Schizosaccharomyces pombe Uncharacterized transporter C22F8.04 (SPAC22F8.04) [Q9UUI8]

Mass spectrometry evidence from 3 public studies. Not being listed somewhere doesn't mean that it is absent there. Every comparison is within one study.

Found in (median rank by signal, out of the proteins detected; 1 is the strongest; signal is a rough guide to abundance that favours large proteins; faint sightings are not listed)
- cultured cells: #2400 of 3600 (1 study)

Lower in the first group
- Schizosaccharomyces pombe whole-cell lysates; phosphate-free medium for 12 h vs before starvation: 1.4×
- Schizosaccharomyces pombe whole-cell lysates; phosphate-free medium for 24 h vs before starvation: 1.6×
- culture medium of Schizosaccharomyces pombe cells grown in defined synthetic medium for 12 h; phosphate starvation for 12 h vs phosphate-replete medium: 1.6× (n=3)